Entamoeba histolytica Cysteine proteinase 1 (CP1)

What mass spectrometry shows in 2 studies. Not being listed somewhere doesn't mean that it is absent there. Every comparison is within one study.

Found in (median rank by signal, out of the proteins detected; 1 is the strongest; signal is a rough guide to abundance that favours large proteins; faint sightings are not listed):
cultured cells: #57 of 1800 (1 study)
3D intestinal model (Homo sapiens with Entamoeba histolytica): #350 of 1200 (1 study)

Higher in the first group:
Entamoeba histolytica infection vs uninfected, in 3D intestinal tissue model of human colon: quantified only in infected (n=3)